== non-specific serine/threonine protein kinase (Ksr1), Rattus norvegicus ==

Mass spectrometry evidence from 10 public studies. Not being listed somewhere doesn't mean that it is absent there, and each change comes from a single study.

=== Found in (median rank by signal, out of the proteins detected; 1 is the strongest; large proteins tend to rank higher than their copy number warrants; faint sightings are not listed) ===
frontal cortex — no. 2400 of 4800 (1 study)
hippocampus — no. 2500 of 5200 (6 studies, 2100 to 4800)
spinal cord — no. 3800 of 6700 (2 studies, 3200 to 4300)

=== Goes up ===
spontaneously hypertensive vs Wistar Kyoto rats, both 40 weeks old — frontal cortex of 40-week-old rats — 1.7-fold (n=4)

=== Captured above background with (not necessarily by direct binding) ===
wild-type 14-3-3 pull-down vs K49E mutant 14-3-3 pull-down, both with vehicle — GST-14-3-3 epsilon pull-downs from cortical neuron lysate of embryonic rats — quantified only in WT vehicle (n=3)